**RANBP3 (Ran-binding protein 3) in Homo sapiens [Q9H6Z4] (entries 1 to 278 of 835)**

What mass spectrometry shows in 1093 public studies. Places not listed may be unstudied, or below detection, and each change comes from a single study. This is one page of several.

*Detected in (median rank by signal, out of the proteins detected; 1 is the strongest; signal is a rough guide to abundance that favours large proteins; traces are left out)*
- mammary xenograft tumor (Homo sapiens with Mus musculus): rank 290 of 8100 (1 study)
- iPSC-derived retinal pigment epithelium: rank 430 of 7600 (1 study)
- double-positive cells: rank 620 of 5800 (1 study)
- neurons: rank 630 of 5800 (1 study)
- NCI-H660 cells: rank 840 of 9500 (1 study)
- NT2 cells: rank 680 of 6100 (2 studies, 590 to 780)
- HK-2 cells: rank 630 of 4600 (2 studies, 430 to 830)
- SKOV3-IP1 cells: rank 740 of 6300 (1 study)
- NCI-H929 cells: rank 890 of 8500 (1 study)
- neural progenitor cells: rank 780 of 6500 (4 studies, 470 to 1000)
- Huh7 cells (Homo sapiens with Zika virus): rank 420 of 1800 (1 study)
- telencephalic organoids: rank 780 of 5900 (1 study)
- SK-OV-3 cells: rank 620 of 3400 (6 studies, 500 to 1100)
- NB1 cells: rank 990 of 8300 (2 studies, 860 to 1100)
- SEM cells: rank 1000 of 8100 (1 study)
- lentoid bodies: rank 1100 of 8700 (1 study)
- SK-N-BE(2) cells (Homo sapiens with Human alphaherpesvirus 3): rank 860 of 5600 (1 study)
- testis: rank 880 of 5700 (1 study)
- ABC-1 cells: rank 680 of 3300 (1 study)
- spleen: rank 670 of 3200 (1 study)
- SW1990 cells: rank 1000 of 7000 (1 study)
- lymphoma cell lines: rank 1200 of 9100 (1 study)
- GSC456 glioblastoma stem cells: rank 1000 of 7000 (1 study)
- KBM-7 cells: rank 1100 of 7500 (1 study)
- Flp-In T-REx 293 cells: rank 1100 of 8300 (1 study)
- IGROV1 cells: rank 910 of 5200 (1 study)
- T-ALL cells: rank 1100 of 7500 (1 study)
- CD34+ hematopoietic stem/progenitor cells: rank 1100 of 7000 (1 study)
- LM2 cells: rank 1100 of 7400 (1 study)
- JeKo-1 cells: rank 970 of 5500 (1 study)
- retinal pigment epithelium: rank 1100 of 7100 (1 study)
- MD55A3 cells: rank 1200 of 7700 (1 study)
- hESC-derived organoids: rank 1100 of 7200 (1 study)
- skin-derived mast cells: rank 860 of 4100 (1 study)
- HEK293 Flp-In cells: rank 1200 of 8400 (1 study)
- CD4+CCR6+ T cells: rank 970 of 5000 (1 study)
- thymus: rank 760 of 3100 (1 study)
- neural stem cells: rank 1300 of 8400 (2 studies, 820 to 1700)
- K029A cells: rank 1100 of 6600 (1 study)
- fibroblasts (Homo sapiens with human cytomegalovirus): rank 1100 of 6600 (1 study)
- OMM2.3 cells: rank 820 of 3300 (1 study)
- A431 cells: rank 1300 of 7900 (3 studies, 1200 to 2100)
- MEL202 R625G-DEG cells: rank 1300 of 7900 (1 study)
- PC-3 cells: rank 1200 of 6400 (9 studies, middle half 860 to 1300)
- SCC13 cells: rank 970 of 4400 (1 study)
- cultured breast cell line: rank 1200 of 6900 (1 study)
- ovarian clear cell carcinoma cells: rank 1200 of 6100 (1 study)
- ventricular zone: rank 760 of 2600 (1 study)
- low-grade serous ovarian carcinoma cell lines: rank 1100 of 5500 (1 study)
- Flp-In 293 cells: rank 1300 of 7700 (1 study)
- cervical squamous cell carcinoma cells: rank 1200 of 6300 (1 study)
- umbilical cord blood: rank 720 of 2200 (1 study)
- triple-negative breast cancer cells: rank 740 of 2300 (1 study)
- AC16 cells (Homo sapiens with Severe acute respiratory syndrome coronavirus 2): rank 1000 of 4400 (1 study)
- naive T cells: rank 1100 of 5400 (1 study)
- pancreas: rank 1200 of 6200 (3 studies, 970 to 1900)
- PNT1A cells: rank 1200 of 5300 (1 study)
- OVCAR-8 cells: rank 1200 of 6000 (3 studies, 850 to 1300)
- iPSC-derived cardiomyocyte differentiation culture: rank 1100 of 4400 (1 study)
- JJN-3 cells: rank 1500 of 8400 (1 study)
- neuroblastoma cells: rank 990 of 3800 (1 study)
- NALM-6 cells: rank 1400 of 8100 (1 study)
- Ewing sarcoma xenograft tumors (Homo sapiens with Mus musculus): rank 1200 of 5600 (1 study)
- SK-MEL-239 cells: rank 1100 of 4700 (1 study)
- memory T cells: rank 1200 of 5500 (1 study)
- T2 cells: rank 1100 of 4700 (1 study)
- hTERT RPE-1 cells: rank 1400 of 7100 (3 studies, 1300 to 2700)
- medulloblastoma tumor: rank 1500 of 8300 (1 study)
- A2780 cells: rank 1300 of 6100 (4 studies, 740 to 1400)
- bronchoalveolar lavage fluid: rank 1100 of 4600 (1 study)
- CD4+ T cells: rank 1500 of 7700 (3 studies, 1100 to 4800)
- 1321N1 cells: rank 1700 of 11000 (1 study)
- melanoma tumor: rank 880 of 2700 (1 study)
- TEX cells: rank 1400 of 6800 (1 study)
- ES-2 cells: rank 1200 of 4800 (1 study)
- Ewing sarcoma cells: rank 1400 of 7300 (1 study)
- B cells: rank 1200 of 4900 (2 studies, 770 to 1600)
- LS180 cells: rank 1800 of 11000 (1 study)
- OPM-2 cells: rank 1500 of 8100 (1 study)
- pleura: rank 1300 of 5500 (1 study)
- HFFF-TERT fibroblasts (Homo sapiens with Vaccinia virus): rank 1400 of 6900 (2 studies, 1400 to 1500)
- HFFF-TERT fibroblasts: rank 1400 of 6900 (2 studies, 1300 to 1500)
- fibroblasts (Homo sapiens with Human betaherpesvirus 5): rank 1400 of 6900 (1 study)
- PC-3 and PC-3M cells: rank 880 of 2600 (1 study)
- pancreatic neuroendocrine neoplasm: rank 1400 of 7000 (1 study)
- WaGa cells (Homo sapiens with Merkel cell polyomavirus): rank 1100 of 4200 (1 study)
- HEK293 cells: rank 1300 of 5700 (50 studies, middle half 1100 to 1700)
- VL-17A cells: rank 1400 of 6100 (1 study)
- Huh-7 Lunet cells: rank 900 of 2700 (1 study)
- GP2d cells: rank 1400 of 6200 (1 study)
- T-REx-293 cells: rank 1500 of 7100 (2 studies, 1100 to 1800)
- stem cell-derived cerebral organoids: rank 1300 of 5600 (1 study)
- Ramos cells: rank 1200 of 4500 (5 studies, 1100 to 1800)
- pluripotent stem cells: rank 1300 of 5600 (1 study)
- HEK293A cells: rank 1200 of 4400 (1 study)
- RKO cells: rank 1300 of 5600 (8 studies, middle half 1200 to 1600)
- TT cells: rank 1600 of 8100 (1 study)
- medulloblastoma: rank 1600 of 7700 (2 studies, 1400 to 1700)
- HEK293T cells: rank 1300 of 5400 (43 studies, middle half 1000 to 1700)
- cholangiocytes: rank 1600 of 7500 (1 study)
- LPS141 cells: rank 1500 of 6600 (1 study)
- cortical plate: rank 930 of 2600 (1 study)
- osteoblasts: rank 1600 of 7100 (1 study)
- SW620 cells: rank 1500 of 6500 (5 studies, 1400 to 2100)
- regulatory T cells: rank 1000 of 3100 (1 study)
- prostate cancer organoids: rank 1600 of 7100 (1 study)
- BJ-5ta cells: rank 1500 of 6400 (1 study)
- HL-60 cells: rank 1400 of 5700 (3 studies, 800 to 2900)
- iPS cells: rank 1600 of 7100 (2 studies, 1200 to 1900)
- induced pluripotent stem cells: rank 1600 of 7300 (16 studies, middle half 1300 to 2100)
- head and neck squamous cell carcinoma tumor: rank 1800 of 9200 (1 study)
- Merkel cell carcinoma xenograft tumor (Homo sapiens with Mus musculus): rank 2000 of 11000 (1 study)
- LX-2 cells: rank 1600 of 7300 (2 studies, 1500 to 1700)
- A1847 cells: rank 1300 of 4400 (1 study)
- SH-SY5Y cells: rank 1600 of 7300 (14 studies, middle half 1400 to 1900)
- iPSC-derived neuronal cells: rank 1700 of 7600 (1 study)
- mesangial cells: rank 1600 of 6800 (1 study)
- KM12L4a cells: rank 1400 of 5600 (1 study)
- UT-7 cells: rank 1500 of 5900 (1 study)
- T24 cells: rank 1500 of 5700 (3 studies, 580 to 2900)
- MO3.13 cells: rank 830 of 1800 (4 studies, 650 to 1500)
- lung tumor: rank 1600 of 6600 (3 studies, 1400 to 3100)
- lymphoblastoid cells: rank 1200 of 3600 (2 studies, 1100 to 1200)
- MFM223 and MDA-MB-231 cells: rank 1600 of 6900 (1 study)
- OECM-1 cells: rank 1600 of 6700 (1 study)
- induced regulatory T cells: rank 1200 of 3500 (1 study)
- LP-1 cells: rank 1800 of 8100 (1 study)
- Hep3B2.1-7 cells: rank 1600 of 6600 (1 study)
- stem cell-derived islets: rank 1300 of 4700 (1 study)
- iPSC-derived podocytes: rank 1100 of 3400 (1 study)
- HFFF-TERT fibroblasts (Homo sapiens with Human betaherpesvirus 5): rank 1600 of 7000 (2 studies, 1600 to 1700)
- HCT-15 cells: rank 1500 of 5900 (2 studies, 700 to 2300)
- MRC-5 cells (Homo sapiens with Simian adenovirus Y25 with Severe acute respiratory syndrome coronavirus 2): rank 1500 of 5900 (1 study)
- trophectoderm-like cells: rank 1800 of 8600 (1 study)
- MDA-MB-231-LM2 cells: rank 1500 of 5600 (1 study)
- LNCaP cells: rank 1400 of 5000 (8 studies, middle half 1200 to 1900)
- LS174T cells: rank 1400 of 4700 (2 studies, 1300 to 1400)
- SK-MEL-147 cells: rank 1800 of 8000 (1 study)
- HT-29 cells: rank 1700 of 7500 (5 studies, 670 to 3400)
- Jurkat cells: rank 1500 of 5600 (19 studies, middle half 1300 to 1800)
- SUM159PT cells: rank 1500 of 5600 (5 studies, 1100 to 1900)
- HAP1 cells: rank 1700 of 7000 (12 studies, middle half 1500 to 2100)
- neural stem cell spheroids: rank 1000 of 2600 (1 study)
- tumor: rank 1600 of 6200 (1 study)
- peripheral blood mononuclear cells: rank 1600 of 5900 (5 studies, 800 to 2400)
- iPSC-derived neural cells: rank 1800 of 8300 (1 study)
- HFF-1 cells (Homo sapiens with Human betaherpesvirus 5): rank 1400 of 5100 (1 study)
- iPSC-derived dopaminergic neurons: rank 1900 of 8800 (1 study)
- NBL-S cells: rank 1300 of 3900 (1 study)
- mobilized peripheral blood CD34+ cells: rank 1900 of 8300 (1 study)
- MM.1S cells: rank 1500 of 5400 (7 studies, 1000 to 2500)
- LN-229 cells: rank 670 of 1100 (1 study)
- naive pluripotent stem cells: rank 1300 of 4300 (1 study)
- OCI-AML5 cells: rank 1600 of 5900 (1 study)
- H9 embryonic stem cells: rank 1400 of 4600 (1 study)
- peripheral blood leukocytes: rank 1300 of 4100 (1 study)
- embryonic stem cells: rank 1700 of 7100 (6 studies, 1200 to 1900)
- THP-1 cells: rank 1500 of 5100 (15 studies, middle half 1400 to 1800)
- QBI-293 cells: rank 1700 of 7000 (1 study)
- pancreatic islets: rank 1500 of 5200 (2 studies, 830 to 2200)
- SK-BR-3 cells: rank 1600 of 5700 (2 studies, 1200 to 2000)
- MRC-5 cells: rank 1400 of 4700 (2 studies, 1400 to 1500)
- KG-1a cells: rank 1600 of 6000 (1 study)
- U937 cells: rank 1600 of 5800 (5 studies, 670 to 1900)
- chronic lymphocytic leukemia cells: rank 1300 of 3800 (3 studies, 970 to 1400)
- colon cancer cells: rank 1600 of 6100 (1 study)
- HMEC-1 cells: rank 1200 of 3300 (1 study)
- cultured cancer cells: rank 1900 of 8300 (1 study)
- H292 cells: rank 860 of 1700 (1 study)
- SK-MEL-28 cells: rank 1800 of 7000 (2 studies)
- T cells: rank 1300 of 3900 (6 studies, 630 to 2000)
- RPMI-8226 cells: rank 1700 of 6200 (2 studies, 1200 to 2100)
- giant cell tumor of bone cells: rank 1800 of 7000 (1 study)
- VCaP cells: rank 1700 of 6300 (2 studies, 1400 to 1900)
- conventional CD4+ T cells: rank 1200 of 3000 (1 study)
- HPAC cells: rank 1700 of 6100 (1 study)
- SNU-C5 cells (Homo sapiens with Escherichia coli): rank 2000 of 9100 (1 study)
- renal proximal tubular epithelial cells: rank 1900 of 7500 (1 study)
- Caki-1 cells: rank 1200 of 3400 (1 study)
- Huh7 cells: rank 1800 of 7200 (11 studies, middle half 1300 to 2500)
- ovarian tumor: rank 1800 of 7300 (3 studies, 1500 to 2000)
- DKFZ-BT40 cells: rank 1600 of 5600 (1 study)
- A375 cells: rank 1600 of 5900 (14 studies, middle half 1300 to 1800)
- Panc-1 cells: rank 1700 of 6200 (6 studies, 1300 to 3300)
- renal proximal tubular epithelial cells (Homo sapiens with BK polyomavirus): rank 1900 of 7500 (1 study)
- KURAMOCHI cells: rank 1500 of 5100 (1 study)
- SK-N-SH cells (Homo sapiens with Severe acute respiratory syndrome coronavirus 2): rank 1500 of 4600 (1 study)
- glioma stem cells: rank 1800 of 7000 (3 studies, 1800 to 5900)
- patient-derived glioblastoma cells: rank 1400 of 4100 (1 study)
- Kasumi-1 cells: rank 1500 of 5000 (2 studies, 990 to 2100)
- BT40 cells: rank 1500 of 4600 (1 study)
- A-498 cells: rank 1600 of 5300 (2 studies, 1500 to 1600)
- ARPE-19 cells: rank 1800 of 6600 (2 studies, 1700 to 1900)
- AML blasts: rank 1700 of 5800 (2 studies, 1500 to 1800)
- SW48 cells: rank 1300 of 3400 (1 study)
- SNU-387 cells: rank 1700 of 6300 (2 studies, 1300 to 2200)
- PeTa cells: rank 1300 of 3700 (1 study)
- HMy2.C1R cells: rank 1900 of 7700 (1 study)
- P12-ICHIKAWA cells: rank 1300 of 3300 (1 study)
- SNU-C5 cells: rank 2000 of 8000 (1 study)
- AMO-1 cells: rank 1600 of 5300 (1 study)
- H1299 cells: rank 1900 of 7300 (3 studies, 1500 to 2200)
- K562 cells: rank 1700 of 6100 (21 studies, middle half 1300 to 2000)
- iPSC-derived midbrain dopaminergic neurons: rank 1800 of 6800 (2 studies, 1500 to 2100)
- CD3+ T cells: rank 1200 of 3100 (1 study)
- bone marrow plasma cells: rank 1500 of 4900 (2 studies, 1300 to 1800)
- BEAS-2B cells: rank 1600 of 5100 (2 studies, 1400 to 1800)
- RD cells: rank 1900 of 7700 (2 studies, 1500 to 2400)
- DU145 cells: rank 1700 of 6200 (2 studies, 1600 to 1900)
- HUVEC: rank 1800 of 6500 (5 studies, 1600 to 3200)
- EOL-1 cells: rank 1700 of 5900 (1 study)
- DKFZ-BT66 cells: rank 1700 of 5700 (1 study)
- MOLT-4 cells: rank 1700 of 5600 (2 studies, 1500 to 1800)
- lung adenocarcinoma cells: rank 1900 of 7100 (2 studies, 1000 to 2700)
- HepG2 cells: rank 1700 of 6000 (20 studies, middle half 1400 to 2000)
- colon organoids: rank 1600 of 5400 (2 studies, 1500 to 1800)
- NIH:OVCAR-3 cells: rank 1600 of 4900 (1 study)
- SeAx cells: rank 1300 of 3500 (1 study)
- CD8+ CAR-T cells: rank 1800 of 6400 (1 study)
- acute myeloid leukemia cells: rank 1500 of 4300 (1 study)
- MV4-11 cells: rank 1800 of 6700 (5 studies, 1300 to 2400)
- pancreatic stellate cells: rank 1500 of 4200 (1 study)
- NLF cells: rank 1300 of 3600 (1 study)
- ALL-SIL cells: rank 1300 of 3300 (1 study)
- SK-N-SH cells (Homo sapiens with West Nile virus): rank 1300 of 3200 (1 study)
- U-87 MG cells: rank 1900 of 7400 (3 studies, 1600 to 3600)
- MOLM-13 cells: rank 2000 of 7600 (2 studies, 1700 to 2300)
- A673 cells: rank 1700 of 5900 (2 studies)
- MKL-1 cells (Homo sapiens with Merkel cell polyomavirus): rank 1400 of 3900 (1 study)
- osteosarcoma cells: rank 1900 of 7100 (1 study)
- NCI-H1975 cells: rank 1700 of 5500 (2 studies, 1500 to 1800)
- EGI-1 cells: rank 1700 of 5800 (1 study)
- prostate cancer cells: rank 1900 of 7100 (3 studies, 1100 to 2500)
- KM12SM cells: rank 1800 of 6700 (1 study)
- SK-N-SH cells (Homo sapiens with Japanese encephalitis virus): rank 1300 of 3200 (1 study)
- pancreatic cancer cell lines: rank 1300 of 3500 (1 study)
- lung: rank 1600 of 5300 (4 studies, 1500 to 3200)
- myotubes: rank 1600 of 4800 (1 study)
- colorectal cancer organoids: rank 1800 of 6200 (3 studies, 1400 to 3200)
- endothelial colony forming cells: rank 2100 of 8300 (1 study)
- diffuse intrinsic pontine glioma cells: rank 1200 of 2600 (1 study)
- MIA PaCa-2 cells: rank 1700 of 5600 (10 studies, middle half 1500 to 2100)
- BT-549 cells: rank 1800 of 5900 (4 studies, 1300 to 2100)
- leukemic stem/progenitor cells: rank 2000 of 7800 (1 study)
- SK-N-BE(2) cells: rank 1900 of 6600 (2 studies, 950 to 2800)
- tumor pericytes: rank 1700 of 5600 (1 study)
- SD-1 cells: rank 1700 of 5700 (1 study)
- HSB-2 cells: rank 1300 of 3300 (1 study)
- EA.hy926 cells: rank 2000 of 7900 (2 studies, 1900 to 2200)
- NT2-D1 cells: rank 1600 of 4800 (1 study)
- LGG275 astrocytoma cells: rank 1700 of 5300 (1 study)
- induced neurons: rank 1900 of 6700 (4 studies, 450 to 2400)
- urothelial cells: rank 2000 of 7500 (1 study)
- SNU-423 cells: rank 1900 of 6600 (1 study)
- iPSC-derived midbrain progenitor cells: rank 1900 of 6700 (1 study)
- A549 cells (Homo sapiens with Simian adenovirus Y25 with Severe acute respiratory syndrome coronavirus 2): rank 1900 of 6400 (1 study)
- JHOC-5 cells: rank 1900 of 6900 (2 studies, 1400 to 2500)
- SK-MEL-2 cells: rank 1900 of 6600 (1 study)
- KM12C cells: rank 1900 of 6800 (1 study)
- PEER cells: rank 1400 of 3400 (1 study)
- SiHa cells (Homo sapiens with Human papillomavirus type 16): rank 1500 of 3900 (1 study)
- SW480 cells: rank 1900 of 6700 (8 studies, middle half 1700 to 3000)
- HCCLM3 cells: rank 1800 of 5800 (1 study)
- liver sinusoidal endothelial cells: rank 1900 of 6800 (1 study)
- KARPAS-45 cells: rank 1400 of 3400 (1 study)
- bone marrow stromal stem cells: rank 1400 of 3700 (1 study)
- RCC4 cells: rank 1900 of 6300 (1 study)
- urothelial cells (Homo sapiens with BK polyomavirus): rank 2100 of 7500 (1 study)
- MOLT-16 cells: rank 1400 of 3400 (1 study)
- BE(2)-C cells: rank 1800 of 5400 (2 studies, 1600 to 1900)
- H1688 cells: rank 1100 of 2200 (1 study)
- HCT116 cells: rank 1700 of 5300 (33 studies, middle half 1500 to 2200)
- Mono-Mac-6 cells: rank 1800 of 6000 (1 study)
- Hs 578T cells: rank 1800 of 5600 (2 studies, 840 to 2800)
- MCF10A cells: rank 1800 of 6000 (8 studies, middle half 1800 to 2000)
- glioblastoma cells: rank 2000 of 6800 (4 studies, 1500 to 2600)
- iPSC-derived cardiomyocytes: rank 1900 of 6000 (7 studies, 1200 to 3800)
- MEG-01 cells: rank 2000 of 7300 (2 studies, 1400 to 2700)